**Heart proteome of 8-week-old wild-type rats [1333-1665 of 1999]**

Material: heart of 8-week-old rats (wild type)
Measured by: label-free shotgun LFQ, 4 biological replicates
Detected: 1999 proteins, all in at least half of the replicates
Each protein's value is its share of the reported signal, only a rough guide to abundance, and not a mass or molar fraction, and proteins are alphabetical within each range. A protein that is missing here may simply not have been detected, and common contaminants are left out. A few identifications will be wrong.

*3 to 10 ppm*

A0A0G2K3P4
Aars1
Abca8a
Abcb8
Abcf1
Abhd11
Abhd14b
Acss2
Actl6a
Akap2
Akr1c9
Alad
Alyref
Ambp
Ank3
Anp32e
Anxa7
Ap3m1
Apoc2
Arhgdib
Armc1
Armc10
Arpc1b
Arpc5
Atp6v1g1
Atpaf1
Bcs1l
Bola2
Btf3l4
C1h19orf12
C5
C8a
Ca4
Camk2g
Caprin1
Carhsp1
Cbr3
Cbx3
Cd9
Cdnf
Cfhr1
Chchd10
Chchd4
Chordc1
Ciapin1
Cisd2
Ckap5
Clip1
Clpp
Cnbp
Coa5
Col14a1
Cope
Copg1
Copg2
Cops5
Cops7a
Copz1
Coq10a
Cotl1
Cox15
Cpne3
Cpped1
Cpq
Cr1l
Crkl
Cryz
Csnk1a1
Csnk2a1
Csnk2b
Ctbp1
Ctnnd1
Ctsh
Ctsl
Cttn
Cxadr
Cyb5a
Cyrib
Dars1
Dbnl
Dcaf8
Dcps
Ddost
Ddx3y
Dek
Dhodh
Dip2c
Dmac2l
Dpp4
Drg1
Ecsit
Edf1
Eif2a
Eif3c
Eif3e
Eif3i
Eif3s6ip
Eif4a3
Eif4e
Eif4g2
Elob
Emc1
Epb41
Erp44
F13a1
Fam114a2
Fam98a
Farsa
Fbl
Fdxr
Fkbp2
Fkbp8
Fn3krp
Foxred1
Fus
G3bp2
Galm
Gbp2
Gcn1
Gfus
Ghitm
Gk
Glg1
Gls
Gmps
Gna11
Gnaq
Gng10
Gnpda1
Grb2
Grcc10
Gsr
H1-1
Hddc3
Hdgfl3
Hmbs
Hmgb2
Hnrnpc
Hnrnpul2
Hras/Nras
Hrc
Hsd17b8
Ide
Ighm
Ilf2
Ilf3
Impa1
Inhca
Ipo7
Itga6
Itih1
Kank2
Khdrbs1
Klc1
Kpna2
L3hypdh
Lamp2
Lars2
Lbh
Lias
Lrrc59
Lrrfip2
Lypla2
Lyrm4
Map2k1
Map2k4
Map7d1
Mapre3
Mat2b
Mbnl1
Mcam
Mcat
Mcpt1
Metap1
Mfn1
Mif
Mix23
Mospd1
Mpv17
Mrpl11
Mrpl13
Mrpl3
Mrpl30
Mrpl39
Mrpl41
Mrpl49
Mrps15
Mrps17
Mrps22
Mrps27
Mrps35
Mrrf
Msrb3
Mtap
Mtfr1l
Mycbp
Myom3
Naga
Naxd
Nedd8
Nenf
Nfs1
Nhlrc2
Nln
Nlrx1
Nsf
Ntpcr
Nucb1
Nudt13
Orm1
Ostf1
P20767 Ig lambda-2 chain C region
Pabpc1
Pank4
Pbxip1
Pcbd2
Pcbp3
Pcyox1
Pcyt1a
Pdlim3
Pdp1
Pdpr
Pdxk
Pecam1
Pfdn2
Pfdn5
Pfkl
Pfkp
Phldb1
Plcd1
Poldip2
Popdc1
Ppm1a
Ppm1b
Ppm1f
Ppm1k
Ppp2r5a
Ppp3r1
Pptc7
Prep
Prepl
Prkaa2
Prmt1
Prob1
Prpf19
Prps1
Prune1
Psmd4
Ptcd3
Ptgr3
Ptma
Ptpa
Pxmp2
Qars1
Rab3a
Rad23b
Raly
Rbx1
Rcn1
Rdx
Rhog
Rnpep
Ro60
Rock1
Rock2
Rpl14
Rpl26
Rpl35a
Rpl37a
Rpl38
Rtn4
Sacm1l
Sae1
Sar1b
Sardh
Sars1
Sdcbp
Sec22b
Sec23a
Sec24c
Sec24d
Sephs1
Septin9
Serhl2
Serpina3m
Serpina6
Serpinf1
Sf1
Skic8
Slc25a22
Slc25a42
Slc44a2
Snd1
Snu13
Snx2
Snx3
Speg
Srsf1
Stat3
Stx12
Stxbp3
Sugt1
Tatdn1
Tbrg4
Tfrc
Thop1
Tigar
Tiprl
Tjp1
Tmem263
Tmt1a
Tom1
Tomm20
Tomm34
Trak1
Trim25
Trnt1
Tspan8
Txndc12
U2af2
Uba3
Ubac1
Ubxn4
Upf1
Upp1
Uqcc1
Uqcrq
Vat1
Vps13c
Vps26a
Wars2
Yars1
Zyx